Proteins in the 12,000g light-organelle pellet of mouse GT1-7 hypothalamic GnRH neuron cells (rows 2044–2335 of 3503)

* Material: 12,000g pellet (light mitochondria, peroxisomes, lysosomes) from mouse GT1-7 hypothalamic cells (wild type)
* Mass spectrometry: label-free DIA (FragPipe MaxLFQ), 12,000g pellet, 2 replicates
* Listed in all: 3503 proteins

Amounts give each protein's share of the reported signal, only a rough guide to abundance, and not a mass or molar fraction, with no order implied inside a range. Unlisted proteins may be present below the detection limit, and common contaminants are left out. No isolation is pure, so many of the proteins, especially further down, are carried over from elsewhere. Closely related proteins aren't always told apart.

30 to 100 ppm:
Gene name,Accession,Protein,Known location
Aaas,P58742,Aladin,nucleus and nuclear pore complex
Abcb8,Q9CXJ4,Mitochondrial potassium channel ATP-binding subunit,mitochondrion
Abhd6,Q8R2Y0,Monoacylglycerol lipase ABHD6,late endosome membrane and lysosome
Acaca,Q5SWU9,Acetyl-CoA carboxylase 1,cytoplasm and cytosol
Acp6,Q8BP40,Lysophosphatidic acid phosphatase type 6,mitochondrion
Acsl5,Q8JZR0,Long-chain-fatty-acid--CoA ligase 5,mitochondrion and endoplasmic reticulum
Actr1b,Q8R5C5,Beta-centractin,cytoplasm and cytoskeleton
Agap3,Q8VHH5,"Arf-GAP with GTPase, ANK repeat and PH domain-containing protein 3",cytoplasm
Aip,O08915,AH receptor-interacting protein,cytoplasm
Ampd2,Q9DBT5,AMP deaminase 2,
Ano8,Q6PB70,Anoctamin-8,cell membrane
Apbb2,Q9DBR4,Amyloid beta precursor protein binding family B member 2,endoplasmic reticulum and Golgi
Arhgef1,Q61210,Rho guanine nucleotide exchange factor 1,cytoplasm and membrane
Arhgef40,Q3UPH7,Rho guanine nucleotide exchange factor 40,cytoplasm
Arl1,P61211,ADP-ribosylation factor-like protein 1,Golgi and membrane
Arl15,Q8BGR6,ADP-ribosylation factor-like protein 15,
Arl2,Q9D0J4,ADP-ribosylation factor-like protein 2,mitochondrion and cytoplasm
Arvcf,P98203,Splicing regulator ARVCF,cell junction and adherens junction
Asb4,Q9WV71,Ankyrin repeat and SOCS box protein 4,cytoplasm
Atp7a,Q64430,Copper-transporting ATPase 1,Golgi and cell membrane
Bace2,Q9JL18,Beta-secretase 2,cell membrane and Golgi
Bad,Q61337,Bcl2-associated agonist of cell death,mitochondrion and cytoplasm
Bid,P70444,BH3-interacting domain death agonist,cytoplasm and mitochondrion
Borcs5,Q9D920,BLOC-1-related complex subunit 5,lysosome
Bpnt1,Q9Z0S1,"3'(2'),5'-bisphosphate nucleotidase 1",
Bpnt2,Q80V26,"Golgi-resident adenosine 3',5'-bisphosphate 3'-phosphatase",Golgi
Brk1,Q91VR8,Protein BRICK1,cytoplasm and cytoskeleton
Bud31,Q6PGH1,Protein BUD31 homolog,nucleus
C2cd2,E9Q3C1,C2 domain-containing protein 2,membrane
Calcoco1,Q8CGU1,Calcium-binding and coiled-coil domain-containing protein 1,cytoplasm and nucleus
Camlg,P49070,Guided entry of tail-anchored proteins factor CAMLG,endoplasmic reticulum
Cand2,Q6ZQ73,Cullin-associated NEDD8-dissociated protein 2,nucleus
Capn5,O08688,Calpain-5,
Card19,Q9D1I2,Caspase recruitment domain-containing protein 19,endoplasmic reticulum and mitochondrion
Ccdc167,Q9D162,Coiled-coil domain-containing protein 167,membrane
Ccdc93,Q7TQK5,Coiled-coil domain-containing protein 93,early endosome
Ccz1,Q8C1Y8,Vacuolar fusion protein CCZ1 homolog,lysosome
Cd59a,O55186,CD59A glycoprotein,cell membrane and secreted
Cdk5,P49615,Cyclin-dependent kinase 5,nucleus and cytoplasm
Chchd1,Q9CQA6,Small ribosomal subunit protein mS37,mitochondrion and nucleus
Chd4,Q6PDQ2,Chromodomain-helicase-DNA-binding protein 4,nucleus and cytoplasm
Chmp1b1,Q99LU0,Charged multivesicular body protein 1B1,cytoplasm and cytosol
Clcn5,Q9WVD4,H(+)/Cl(-) exchange transporter 5,Golgi and endosome membrane
Clpx,Q9JHS4,"ATP-dependent clpX-like chaperone, mitochondrial",mitochondrion
Cnp,P16330,"2',3'-cyclic-nucleotide 3'-phosphodiesterase",membrane and melanosome
Coasy,Q9DBL7,Bifunctional coenzyme A synthase,cytoplasm and mitochondrion
Col6a1,Q04857,Collagen alpha-1(VI) chain,secreted and extracellular space
Commd6,Q3V4B5,COMM domain-containing protein 6,nucleus and cytoplasm
Commd9,Q8K2Q0,COMM domain-containing protein 9,nucleus and cytoplasmic vesicle
Copg2,Q9QXK3,Coatomer subunit gamma-2,cytoplasm and cytosol
Coq7,P97478,"NADPH-dependent 3-demethoxyubiquinone 3-hydroxylase, mitochondrial",mitochondrion
Cotl1,Q9CQI6,Coactosin-like protein,cytoplasm and cytoskeleton
Cpne1,Q8C166,Copine-1,nucleus and cytoplasm
Ctnnbl1,Q9CWL8,Beta-catenin-like protein 1,nucleus
Cttnbp2nl,Q99LJ0,CTTNBP2 N-terminal-like protein,cell projection and lamellipodium
Cul4b,A2A432,Cullin-4B,cytoplasm and nucleus
Cul5,Q9D5V5,Cullin-5,nucleus
Cux1,P70403,Protein CASP,Golgi
Cyp20a1,Q8BKE6,Cytochrome P450 20A1,membrane
Cyp4f3,Q99N16,Cytochrome P450 4F3,endoplasmic reticulum and microsome membrane
Cyrib,Q921M7,CYFIP-related Rac1 interactor B,membrane and mitochondrion
Dbn1,Q9QXS6,Drebrin,cytoplasm and cell projection
Dctn4,Q8CBY8,Dynactin subunit 4,cytoplasm and cytoskeleton
Ddah1,Q9CWS0,"N(G),N(G)-dimethylarginine dimethylaminohydrolase 1",
Ddx21,Q9JIK5,Nucleolar RNA helicase 2,nucleus and nucleolus
Ddx46,Q569Z5,Probable ATP-dependent RNA helicase DDX46,nucleus and cajal body
Dhcr7,O88455,7-dehydrocholesterol reductase,endoplasmic reticulum
Dhodh,O35435,"Dihydroorotate dehydrogenase (quinone), mitochondrial",mitochondrion
Dhx30,Q99PU8,ATP-dependent RNA helicase DHX30,cytoplasm and mitochondrion
Dhx9,O70133,ATP-dependent RNA helicase A,nucleus and nucleoplasm
Diaph1,O08808,Protein diaphanous homolog 1,cell membrane and cell projection
Dipk2a,Q3USZ8,Divergent protein kinase domain 2A,Golgi and cytoplasmic vesicle
Dnajc8,Q6NZB0,DnaJ homolog subfamily C member 8,nucleus
Drg2,Q9QXB9,Developmentally-regulated GTP-binding protein 2,nucleus and cytoplasm
Dync1li1,Q8R1Q8,Cytoplasmic dynein 1 light intermediate chain 1,cytoplasm and chromosome
Dyrk1a,Q61214,Dual specificity tyrosine-phosphorylation-regulated kinase 1A,nucleus
Ecpas,Q6PDI5,Proteasome adapter and scaffold protein ECM29,endoplasmic reticulum and endosome
Efr3a,Q8BG67,Protein EFR3 homolog A,cell membrane and cytoplasm
Ehd2,Q8BH64,EH domain-containing protein 2,cell membrane and membrane
Eif2ak2,Q03963,"Interferon-induced, double-stranded RNA-activated protein kinase",cytoplasm and nucleus
Eif2b5,Q8CHW4,Translation initiation factor eIF2B subunit epsilon,cytoplasm and cytosol
Eif6,O55135,Eukaryotic translation initiation factor 6,cytoplasm and nucleus
Elovl5,Q8BHI7,Very long chain fatty acid elongase 5,endoplasmic reticulum and cell projection
Erc1,Q99MI1,ELKS/Rab6-interacting/CAST family member 1,cytoplasm and cytoskeleton
Esd,Q9R0P3,S-formylglutathione hydrolase,cytoplasm and cytoplasmic vesicle
Exoc6b,A6H5Z3,Exocyst complex component 6B,
Exog,Q8C163,"Nuclease EXOG, mitochondrial",mitochondrion
Ext2,P70428,Exostosin-2,Golgi and endoplasmic reticulum
F8a1,Q00558,40-kDa huntingtin-associated protein,cytoplasm and nucleus
Fam177a1,Q8BR63,Protein FAM177A1,
Fam3a,Q9D8T0,Protein FAM3A,secreted
Flrt3,Q8BGT1,Leucine-rich repeat transmembrane protein FLRT3,cell membrane and presynaptic cell membrane
Fstl1,Q62356,Follistatin-related protein 1,secreted
Gdi1,P50396,Rab GDP dissociation inhibitor alpha,cytoplasm and Golgi
Gga1,Q8R0H9,ADP-ribosylation factor-binding protein GGA1,Golgi and endosome membrane
Ggcx,Q9QYC7,Vitamin K-dependent gamma-carboxylase,endoplasmic reticulum
Gipc1,Q9Z0G0,PDZ domain-containing protein GIPC1,cytoplasm and membrane
Glod4,Q9CPV4,Glyoxalase domain-containing protein 4,mitochondrion
Gmfb,Q9CQI3,Glia maturation factor beta,
Gnl1,P36916,Guanine nucleotide-binding protein-like 1,
Golm2,Q6P2L7,Protein GOLM2,membrane
Gopc,Q8BH60,Golgi-associated PDZ and coiled-coil motif-containing protein,cytoplasm and Golgi
Gosr2,O35166,Golgi SNAP receptor complex member 2,Golgi and endoplasmic reticulum
Gpsm1,Q6IR34,G-protein-signaling modulator 1,cytoplasm and cytosol
Gsk3a,Q2NL51,Glycogen synthase kinase-3 alpha,
Gsta2,P10648,Glutathione S-transferase A2,
Gtf2b,P62915,Transcription initiation factor IIB,nucleus and chromosome
Gtf2i,Q9ESZ8,General transcription factor II-I,cytoplasm and nucleus
Hars1,Q61035,"Histidine--tRNA ligase, cytoplasmic",cytoplasm
Hcfc1,Q61191,Host cell factor 1,nucleus and cytoplasm
Hdgf,P51859,Hepatoma-derived growth factor,nucleus and cytoplasm
Heg1,E9Q7X6,Protein HEG homolog 1,cell membrane and cell junction
Higd2a,Q9CQJ1,HIG1 domain family member 2A,mitochondrion
Hnrnpll,Q921F4,Heterogeneous nuclear ribonucleoprotein L-like,
Hspa13,Q8BM72,Heat shock 70 kDa protein 13,microsome and endoplasmic reticulum
Hspa4,Q61316,Heat shock 70 kDa protein 4,cytoplasm
Hspa4l,P48722,Heat shock 70 kDa protein 4L,cytoplasm and nucleus
Hspg2,Q05793,Basement membrane-specific heparan sulfate proteoglycan core protein,secreted and extracellular space
Hyal2,O35632,Hyaluronidase-2,cell membrane
Ide,Q9JHR7,Insulin-degrading enzyme,cytoplasm and cytosol
Iglon5,Q8HW98,IgLON family member 5,secreted
Igtp,Q9DCE9,Immunity-related GTPase family M protein 3,endoplasmic reticulum and cytoplasmic vesicle membrane
Il17rd,Q8JZL1,Interleukin-17 receptor D,Golgi and cell membrane
Ipo4,Q8VI75,Importin-4,cytoplasm and nucleus
Ipo7,Q9EPL8,Importin-7,cytoplasm and nucleus
Isyna1,Q9JHU9,Inositol-3-phosphate synthase 1,cytoplasm
Itpa,Q9D892,Inosine triphosphate pyrophosphatase,cytoplasm
Jph2,Q9ET78,Junctophilin-2,cell membrane and sarcoplasmic reticulum membrane
Jpt2,Q6PGH2,Jupiter microtubule associated homolog 2,cytoplasm and nucleus
Kcnab2,P62482,Voltage-gated potassium channel subunit beta-2,cytoplasm and membrane
Kctd5,Q8VC57,BTB/POZ domain-containing protein KCTD5,cytoplasm and cytosol
Kpna1,Q60960,Importin subunit alpha-5,cytoplasm and nucleus
Kpna3,O35344,Importin subunit alpha-4,cytoplasm and nucleus
Larp1,Q6ZQ58,La-related protein 1,cytoplasm and cytoplasmic granule
Lrrc57,Q9D1G5,Leucine-rich repeat-containing protein 57,membrane
Lrrc58,Q3UGP9,Leucine-rich repeat-containing protein 58,
Lsm3,P62311,U6 snRNA-associated Sm-like protein LSm3,nucleus
Luc7l3,Q5SUF2,Luc7-like protein 3,nucleus
Ly6c1,P0CW02,Lymphocyte antigen 6C1,cell membrane
Maip1,Q8BHE8,"m-AAA protease-interacting protein 1, mitochondrial",mitochondrion
Man2b2,O54782,Epididymis-specific alpha-mannosidase,secreted
Mcl1,P97287,Induced myeloid leukemia cell differentiation protein Mcl-1 homolog,membrane and cytoplasm
Me1,P06801,NADP-dependent malic enzyme,cytoplasm
Megf10,Q6DIB5,Multiple epidermal growth factor-like domains protein 10,cell membrane and cell projection
Mfn1,Q811U4,Mitofusin-1,mitochondrion
Mid1,O70583,E3 ubiquitin-protein ligase Midline-1,cytoplasm and cytoskeleton
Mix23,Q8R3Q6,Protein MIX23,
Mob4,Q6PEB6,MOB-like protein phocein,cytoplasm and perinuclear region
Mospd1,Q8VEL0,Motile sperm domain-containing protein 1,endoplasmic reticulum and Golgi
Mpdz,Q8VBX6,Multiple PDZ domain protein,cell membrane and apical cell membrane
Mprip,P97434,Myosin phosphatase Rho-interacting protein,cytoplasm and cytoskeleton
Mpst,Q99J99,3-mercaptopyruvate sulfurtransferase,cytoplasm and mitochondrion
Mrpl38,Q8K2M0,Large ribosomal subunit protein mL38,mitochondrion
Mrpl9,Q99N94,Large ribosomal subunit protein bL9m,mitochondrion
Mrps17,Q9CQE3,Small ribosomal subunit protein uS17m,mitochondrion
Mrps18b,Q99N84,Small ribosomal subunit protein mS40,mitochondrion
Msto1,Q2YDW2,Protein misato homolog 1,mitochondrion and cytoplasm
Nde1,Q9CZA6,Nuclear distribution protein nudE homolog 1,cytoplasm and cytoskeleton
Ndufaf1,Q9CWX2,"Complex I intermediate-associated protein 30, mitochondrial",mitochondrion
Ndufaf7,Q9CWG8,"Protein arginine methyltransferase NDUFAF7, mitochondrial",mitochondrion
Nebl,Q9DC07,LIM zinc-binding domain-containing Nebulette,cytoplasm
Nol3,Q9D1X0,Nucleolar protein 3,cytoplasm and mitochondrion
Nolc1,E9Q5C9,Nucleolar and coiled-body phosphoprotein 1,nucleus and nucleolus
Nop58,Q6DFW4,Nucleolar protein 58,nucleus and nucleolus
Notch2,O35516,Neurogenic locus notch homolog protein 2,cell membrane and nucleus
Nrbp1,Q99J45,Nuclear receptor-binding protein,cytoplasm and cell cortex
Ntn4,Q9JI33,Netrin-4,secreted and extracellular space
Nudt21,Q9CQF3,Cleavage and polyadenylation specificity factor subunit 5,nucleus and cytoplasm
Nup155,Q99P88,Nuclear pore complex protein Nup155,nucleus and nuclear pore complex
Nup214,Q80U93,Nuclear pore complex protein Nup214,nucleus and nuclear pore complex
Nup62,Q63850,Nuclear pore glycoprotein p62,nucleus and nuclear pore complex
Oas1a,P11928,2'-5'-oligoadenylate synthase 1A,cytoplasm and mitochondrion
Odr4,Q4PJX1,Protein odr-4 homolog,membrane
Ola1,Q9CZ30,Obg-like ATPase 1,cytoplasm and nucleus
Opa3,Q505D7,Optic atrophy 3 protein homolog,mitochondrion
Paip1,Q8VE62,Polyadenylate-binding protein-interacting protein 1,cytoplasm
Pals1,Q9JLB2,Protein PALS1,Golgi and cell membrane
Pals2,Q9JLB0,Protein PALS2,membrane
Parva,Q9EPC1,Alpha-parvin,cell junction and focal adhesion
Pbdc1,Q9D0B6,Protein PBDC1,
Pbk,Q9JJ78,Lymphokine-activated killer T-cell-originated protein kinase,
Pcolce,Q61398,Procollagen C-endopeptidase enhancer 1,secreted
Pdcd10,Q8VE70,Programmed cell death protein 10,cytoplasm and Golgi
Pdcd6,P12815,Programmed cell death protein 6,endoplasmic reticulum and cytoplasmic vesicle
Pdzd8,B9EJ80,PDZ domain-containing protein 8,endoplasmic reticulum
Pex6,Q99LC9,Peroxisomal ATPase PEX6,cytoplasm and cytosol
Pfkp,Q9WUA3,"ATP-dependent 6-phosphofructokinase, platelet type",cytoplasm
Phf6,Q9D4J7,PHD finger protein 6,nucleus and nucleolus
Pigs,Q6PD26,GPI-anchor transamidase component PIGS,endoplasmic reticulum
Pip5k1a,P70182,Phosphatidylinositol 4-phosphate 5-kinase type-1 alpha,cell membrane and cytoplasm
Pisd,Q8BSF4,"Phosphatidylserine decarboxylase proenzyme, mitochondrial",mitochondrion and cytoplasm
Pitpna,P53810,Phosphatidylinositol transfer protein alpha isoform,cytoplasm and nucleus
Plaa,P27612,Phospholipase A-2-activating protein,nucleus and cytoplasm
Plat,P11214,Tissue-type plasminogen activator,secreted and extracellular space
Pnpla6,Q3TRM4,Patatin-like phospholipase domain-containing protein 6,endoplasmic reticulum
Poglut3,G5E897,Protein O-glucosyltransferase 3,endoplasmic reticulum
Ppp2r1b,Q7TNP2,Serine/threonine-protein phosphatase 2A 65 kDa regulatory subunit A beta isoform,
Ppt1,O88531,Palmitoyl-protein thioesterase 1,lysosome and secreted
Prkcd,P28867,Protein kinase C delta type,cytoplasm and perinuclear region
Prpf4,Q9DAW6,U4/U6 small nuclear ribonucleoprotein Prp4,nucleus
Psat1,Q99K85,Phosphoserine aminotransferase,
Psmb5,O55234,Proteasome subunit beta type-5,cytoplasm and nucleus
Ptpn23,Q6PB44,Tyrosine-protein phosphatase non-receptor type 23,nucleus and cytoplasm
Pygb,Q8CI94,"Glycogen phosphorylase, brain form",
Rab22a,P35285,Ras-related protein Rab-22A,endosome membrane and cell membrane
Rab3a,P63011,Ras-related protein Rab-3A,cytoplasm and cytosol
Rab3gap1,Q80UJ7,Rab3 GTPase-activating protein catalytic subunit,cytoplasm and endoplasmic reticulum
Rab3gap2,Q8BMG7,Rab3 GTPase-activating protein non-catalytic subunit,cytoplasm and endoplasmic reticulum
Rab4b,Q91ZR1,Ras-related protein Rab-4B,cell membrane and early endosome membrane
Rabgap1,A2AWA9,Rab GTPase-activating protein 1,cytoplasm and cytosol
Rala,P63321,Ras-related protein Ral-A,cell membrane and cleavage furrow
Raly,Q64012,RNA-binding protein Raly,nucleus
Rars2,Q3U186,"Probable arginine--tRNA ligase, mitochondrial",mitochondrion
Raver1,Q9CW46,Ribonucleoprotein PTB-binding 1,nucleus and cytoplasm
Rbbp4,Q60972,Histone-binding protein RBBP4,nucleus and chromosome
Rbm12,Q8R4X3,RNA-binding protein 12,nucleus
Rbms1,Q91W59,"RNA-binding motif, single-stranded-interacting protein 1",nucleus
Rcn1,Q05186,Reticulocalbin-1,endoplasmic reticulum
Rhod,P97348,Rho-related GTP-binding protein RhoD,cell membrane and early endosome
Ripor1,Q68FE6,Rho family-interacting cell polarization regulator 1,cytoplasm and Golgi
Rpap3,Q9D706,RNA polymerase II-associated protein 3,
RtcA,Q9D7H3,RNA 3'-terminal phosphate cyclase,nucleus and nucleoplasm
Rtn4ip1,Q924D0,"NAD(P)H oxidoreductase RTN4IP1, mitochondrial",mitochondrion
Sae1,Q9R1T2,SUMO-activating enzyme subunit 1,nucleus
Sar1a,P36536,Small COPII coat GTPase SAR1A,endoplasmic reticulum and Golgi
Saraf,Q8R3Q0,Store-operated calcium entry-associated regulatory factor,endoplasmic reticulum
Sarnp,Q9D1J3,SAP domain-containing ribonucleoprotein,nucleus
Scfd2,Q8BTY8,Sec1 family domain-containing protein 2,
Scn7a,B1AYL1,Sodium channel protein type 7 subunit alpha,cell membrane
Sco1,Q5SUC9,"Protein SCO1 homolog, mitochondrial",mitochondrion
Scpep1,Q920A5,Retinoid-inducible serine carboxypeptidase,secreted
Scrn1,Q9CZC8,Secernin-1,cytoplasm
Sdc4,O35988,Syndecan-4,membrane and secreted
Serf2,P84102,Small EDRK-rich factor 2,
Sf3a1,Q8K4Z5,Splicing factor 3A subunit 1,nucleus
Sh3bgrl,Q9JJU8,Adapter Sh3bgrl,cytoplasm and cytosol
Sh3glb2,Q8R3V5,Endophilin-B2,cytoplasm
Sil1,Q9EPK6,Nucleotide exchange factor SIL1,endoplasmic reticulum
Skp1,Q9WTX5,S-phase kinase-associated protein 1,
Slc27a1,Q60714,Long-chain fatty acid transport protein 1,cell membrane and mitochondrion
Slc30a4,O35149,Probable proton-coupled zinc antiporter SLC30A4,endosome membrane and late endosome membrane
Slc39a10,Q6P5F6,Zinc transporter ZIP10,cell membrane and apical cell membrane
Slc9a7,Q8BLV3,Sodium/hydrogen exchanger 7,Golgi and recycling endosome membrane
Spats2,Q8K1N4,Spermatogenesis-associated serine-rich protein 2,cytoplasm
Specc1l,Q2KN98,Cytospin-A,cytoplasm and cytoskeleton
Spr,Q64105,Sepiapterin reductase,cytoplasm
Srgap2,Q91Z67,SLIT-ROBO Rho GTPase-activating protein 2,cell membrane and cell projection
Srpk2,O54781,SRSF protein kinase 2,cytoplasm and nucleus
Stam2,O88811,Signal transducing adapter molecule 2,cytoplasm and early endosome membrane
Stat3,P42227,Signal transducer and activator of transcription 3,cytoplasm and nucleus
Strn3,Q9ERG2,Striatin-3,cytoplasm and membrane
Stx8,O88983,Syntaxin-8,membrane
Sumf1,Q8R0F3,Formylglycine-generating enzyme,endoplasmic reticulum
Supt16h,Q920B9,FACT complex subunit SPT16,nucleus and chromosome
Syap1,Q9D5V6,Synapse-associated protein 1,cytoplasm and perinuclear region
Syngr3,Q8R191,Synaptogyrin-3,cytoplasmic vesicle and secretory vesicle
Synj2bp,Q9D6K5,Synaptojanin-2-binding protein,mitochondrion and cytoplasm
Sypl1,O09117,Synaptophysin-like protein 1,cytoplasmic vesicle membrane and melanosome
Tars1,Q9D0R2,"Threonine--tRNA ligase 1, cytoplasmic",cytoplasm
Thrap3,Q569Z6,Thyroid hormone receptor-associated protein 3,nucleus and nucleoplasm
Tial1,P70318,Nucleolysin TIAR,nucleus and cytoplasm
Timm22,Q9CQ85,Mitochondrial import inner membrane translocase subunit Tim22,mitochondrion
Tjp2,Q9Z0U1,Tight junction protein 2,cell junction and adherens junction
Tm9sf2,P58021,Transmembrane 9 superfamily member 2,endosome membrane and Golgi
Tmem11,Q8BK08,"Transmembrane protein 11, mitochondrial",mitochondrion
Tmem9b,Q9JJR8,Transmembrane protein 9B,lysosome and early endosome membrane
Tor2a,Q8R1J9,Torsin-2A,endoplasmic reticulum
Tpst2,O88856,Protein-tyrosine sulfotransferase 2,Golgi
Tpt1,P63028,Translationally-controlled tumor protein,cytoplasm
Trim3,Q9R1R2,Tripartite motif-containing protein 3,cytoplasm and early endosome
Trip10,Q8CJ53,Cdc42-interacting protein 4,cytoplasm and cytoskeleton
Trmt6,Q8CE96,tRNA (adenine(58)-N(1))-methyltransferase non-catalytic subunit TRM6,nucleus
Trpc6,Q61143,Short transient receptor potential channel 6,cell membrane
Tsg101,Q61187,Tumor susceptibility gene 101 protein,cytoplasm and early endosome membrane
Uba2,Q9Z1F9,SUMO-activating enzyme subunit 2,cytoplasm and nucleus
Ube2o,Q6ZPJ3,(E3-independent) E2 ubiquitin-conjugating enzyme UBE2O,cytoplasm and nucleus
Ufd1,P70362,Ubiquitin recognition factor in ER-associated degradation protein 1,nucleus and cytoplasm
Uqcc2,Q9CQY6,Ubiquinol-cytochrome c reductase complex assembly factor 2,mitochondrion
Usp10,P52479,Ubiquitin carboxyl-terminal hydrolase 10,cytoplasm and nucleus
Usp30,Q3UN04,Ubiquitin carboxyl-terminal hydrolase 30,mitochondrion
Usp47,Q8BY87,Ubiquitin carboxyl-terminal hydrolase 47,cytoplasm
Vamp4,O70480,Vesicle-associated membrane protein 4,Golgi
Vasp,P70460,Vasodilator-stimulated phosphoprotein,cytoplasm and cytoskeleton
Vps16,Q920Q4,Vacuolar protein sorting-associated protein 16 homolog,late endosome membrane and lysosome
Vps4b,P46467,Vacuolar protein sorting-associated protein 4B,late endosome membrane
Vrk2,Q8BN21,Serine/threonine-protein kinase VRK2,cytoplasm and endoplasmic reticulum
Vwa5a,Q99KC8,von Willebrand factor A domain-containing protein 5A,
Wdr7,Q920I9,WD repeat-containing protein 7,
Wwox,Q91WL8,WW domain-containing oxidoreductase,cytoplasm and nucleus
Ythdf1,P59326,YTH domain-containing family protein 1,cytoplasm and p-body
Zdhhc13,Q9CWU2,Palmitoyltransferase ZDHHC13,Golgi and cytoplasmic vesicle membrane
Znrd2,P56873,Protein ZNRD2,cytoplasm